# Mus musculus Slc6a1 Sodium- and chloride-dependent GABA transporter 1 [P31648]

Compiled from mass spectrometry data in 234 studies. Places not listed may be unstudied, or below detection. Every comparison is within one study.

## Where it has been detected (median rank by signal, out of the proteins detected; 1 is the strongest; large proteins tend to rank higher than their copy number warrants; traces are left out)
- primary neurons; no. 320 of 9200 (1 study)
- brainstem; no. 300 of 5000 (2 studies, 290 to 310)
- hippocampal CA pyramidal cell layer; no. 310 of 3800 (1 study)
- mixed forebrain culture; no. 300 of 3300 (1 study)
- hippocampal neurons; no. 490 of 7300 (2 studies, 210 to 770)
- cultured hippocampal neurons; no. 400 of 4400 (1 study)
- medial prefrontal cortex; no. 310 of 2400 (1 study)
- medial forebrain bundle; no. 240 of 1500 (1 study)
- cerebral microvessels; no. 300 of 2300 (1 study)
- hypothalamus; no. 450 of 5000 (8 studies, middle half 360 to 630)
- dentate gyrus granule cell layer; no. 420 of 3700 (1 study)
- corpus callosum; no. 510 of 5100 (2 studies, 470 to 550)
- ventral tegmental area; no. 440 of 3200 (1 study)
- ventral mesencephalon; no. 310 of 1500 (1 study)
- retina; no. 450 of 3100 (13 studies, middle half 230 to 650)
- prefrontal cortex; no. 620 of 5600 (4 studies, 340 to 990)
- cerebral cortex; no. 600 of 4500 (15 studies, middle half 410 to 860)
- neural retina; no. 710 of 6200 (2 studies, 660 to 760)
- cortex; no. 460 of 2500 (5 studies, 180 to 1500)
- hippocampus; no. 650 of 4100 (46 studies, middle half 470 to 880)
- cerebellum; no. 610 of 3500 (12 studies, middle half 360 to 1200)
- caudate putamen; no. 400 of 1500 (1 study)
- thalamus; no. 850 of 5200 (2 studies, 340 to 1400)
- brain; no. 830 of 4400 (45 studies, middle half 560 to 1400)
- forebrain; no. 910 of 4700 (2 studies, 360 to 1500)
- striatum; no. 920 of 4700 (9 studies, middle half 720 to 1700)
- spinal cord; no. 780 of 3300 (5 studies, 140 to 1300)
- frontal cortex; no. 1100 of 5400 (2 studies, 260 to 1900)
- cortico-hippocampal neurons; no. 920 of 3800 (1 study)
- hippocampal graft (Homo sapiens with Mus musculus); no. 1500 of 7600 (1 study)
- Purkinje cells; no. 930 of 2600 (1 study)
- nucleus accumbens; no. 800 of 1700 (4 studies, 250 to 1000)
- olfactory bulb; no. 1200 of 3600 (3 studies, 650 to 1900)
- cortical GFP-negative cells; no. 1300 of 3900 (2 studies)
- suprachiasmatic nucleus; no. 810 of 1500 (1 study)
- hippocampal slice culture; no. 880 of 1800 (1 study)
- circle of Willis; no. 1300 of 4000 (1 study)
- midbrain; no. 1600 of 5100 (1 study)
- cerebrospinal fluid; no. 980 of 1800 (3 studies, 710 to 1300)
- cortical neurons; no. 1700 of 5400 (6 studies, 1100 to 3400)
- brain endothelial cells; no. 1800 of 5500 (3 studies, 1100 to 3000)
- dentate gyrus; no. 1600 of 3800 (2 studies, 1000 to 2300)
- astrocytes; no. 2600 of 6800 (2 studies, 320 to 4900)
- neural stem cells; no. 3000 of 6500 (2 studies, 2200 to 3700)
- spinal cord stem cell cultures; no. 2600 of 4900 (1 study)
- cortical cultures; no. 2800 of 4200 (1 study)
- dorsal root ganglion; no. 3900 of 7900 (3 studies, 3400 to 6500)
- microglia; no. 3800 of 6700 (6 studies, 2700 to 6400)

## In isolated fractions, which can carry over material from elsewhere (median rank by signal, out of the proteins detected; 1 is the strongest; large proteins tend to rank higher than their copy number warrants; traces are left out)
- inferior colliculus, synaptosome-enriched P2 fraction; no. 170 of 4700 (1 study)
- brain and spinal cord, myelin; no. 180 of 4400 (1 study)
- retina, membranes; no. 150 of 2600 (2 studies, 73 to 220)
- brain, extracellular vesicles; no. 150 of 1700 (4 studies, 64 to 220)
- cerebral cortex, cytosol; no. 370 of 8200 (1 study)
- cerebral cortex, synaptosomes; no. 370 of 6400 (2 studies, 140 to 600)
- hippocampus, synaptosomes; no. 330 of 4800 (5 studies, 62 to 610)
- brain, synaptosomes; no. 220 of 1800 (1 study)
- brain, membranes; no. 350 of 3900 (3 studies, 270 to 400)
- synaptosomes; no. 320 of 3000 (1 study)
- forebrain, integral membranes; no. 260 of 1900 (1 study)
- frontal cortex, synaptosomes; no. 340 of 3100 (1 study)
- hippocampus, cytosol; no. 530 of 7800 (1 study)
- cerebral cortex, synaptoneurosomes; no. 480 of 5500 (2 studies, 440 to 520)
- striatum, synaptic membranes; no. 350 of 2700 (2 studies, 200 to 490)
- brain, mitochondria; no. 320 of 2100 (2 studies, 240 to 400)
- hippocampus, autophagic vesicles; no. 310 of 1800 (1 study)
- striatum synaptosomes, synaptosomes; no. 370 of 2500 (1 study)
- cortical neurons, membranes; no. 340 of 2100 (1 study)
- striatum, synaptosomes; no. 750 of 7800 (1 study)
- hippocampus, P2 membrane fraction; no. 460 of 2900 (1 study)
- prefrontal cortex, synaptic membranes; no. 520 of 3100 (1 study)
- brain, myelin; no. 380 of 1600 (1 study)
- brain, synaptic vesicles; no. 560 of 3100 (1 study)
- cortical neuron soma, soma; no. 820 of 5800 (1 study)
- brain, synaptoneurosomes; no. 750 of 4300 (1 study)
- hippocampus, FACS-sorted mossy fiber synaptosomes; no. 590 of 2400 (1 study)
- hippocampus, synaptic membranes; no. 650 of 2900 (1 study)
- brain microvessels, microvascular fragments; no. 1200 of 9100 (1 study)
- cortical neuron neurites, neurites; no. 1000 of 4500 (1 study)

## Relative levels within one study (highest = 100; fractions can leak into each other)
- brain 100, liver 16, kidney 16
- microglia 100
- brain 100, kidney 10, liver 10
- brain 100
- dorsal spinal cord 100, dorsal root ganglion 3, sciatic nerve 2, paw skin 1

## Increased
- brain of C57BL/6J mice; 4 weeks vs 1 week of age: 2.5x (n=9)
- cultured dorsal root ganglion explants of adult wild-type mice; oxaliplatin (50 uM, 48 h) vs vehicle: 2.2x (n=4)
- cultured dorsal root ganglion explants of adult wild-type mice; oxaliplatin (25 uM, 48 h) vs vehicle: 2.4x (n=4)
- mouse embryonic stem cells (E14TG2a) differentiated towards epiblast-like cells; 24 h of epiblast-like cell induction vs untreated: 2.7x (n=4)
- CD11b-positive microglia isolated from cerebrum of mice; APP NL-G-F knock-in vs wild type, 12 months old: 1.5x (n=3)

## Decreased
- YFP-high sorted Purkinje neurons of mice; Mfn2 knockout vs control, at 8 weeks: 1.8x (n=3)
- retina of Oat mutant mouse line; Oat knockout vs heterozygous: 1.6x (n=4)

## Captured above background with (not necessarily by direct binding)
- streptavidin pull-downs of biotinylated proteins from isolated cortical blood vessels of adult mice with astrocyte-specific AAV expression; astrocyte TurboID endfoot pull-down vs tdTomato control pull-down, both PBS-injected: 2.8x (n=3)
- streptavidin pull-downs of biotinylated proteins from isolated cortical blood vessels of adult mice with astrocyte-specific AAV expression; astrocyte TurboID endfoot pull-down vs tdTomato control pull-down, both LPS-injected: 8.5x (n=3)
- streptavidin pull-downs from striatum of adult mice with APEX2 expressed in dopaminergic neurons; APEX2 labeling vs APEX2-negative control: 7.8x (n=4)

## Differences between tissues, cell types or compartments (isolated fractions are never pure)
- Mus musculus; brain capillary fraction vs whole brain lysate: 4.7x lower (n=4)
- Mus musculus; isolated brain endothelial cells vs full brain tissue: 7.7x lower (n=4)
- Mus musculus synaptic membranes; cerebellum vs hippocampus, males: 1.6x lower (n=4)
- Mus musculus; GFP-positive interneurons vs GFP-negative cells, both sham: 2.2x lower (n=6)
- Mus musculus; dorsal spinal cord vs dorsal root ganglia: 33x higher (n=6)
- Mus musculus; kidney vs brain: 6.4x lower (n=2)
- Mus musculus; kidney vs brain: 10x lower (n=2)
- Mus musculus; liver vs brain: 6.1x lower (n=2)
- Mus musculus; liver vs brain: 10x lower (n=2)
- Mus musculus; outer nuclear layer vs photoreceptor segments, in control mice: 5.1x higher (n=6)